**Bos taurus Tripartite motif-containing 32 (TRIM32)**

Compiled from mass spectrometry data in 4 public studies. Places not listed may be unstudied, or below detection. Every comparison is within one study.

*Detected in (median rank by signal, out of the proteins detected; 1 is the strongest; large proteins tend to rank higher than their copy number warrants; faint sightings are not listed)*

4-6 cell embryo | #610 of 1600 (1 study)
8-12 cell embryo | #670 of 1600 (1 study)
embryo | #730 of 1700 (1 study)
sperm | #1500 of 2500 (1 study)
myoblasts | #3200 of 4800 (1 study)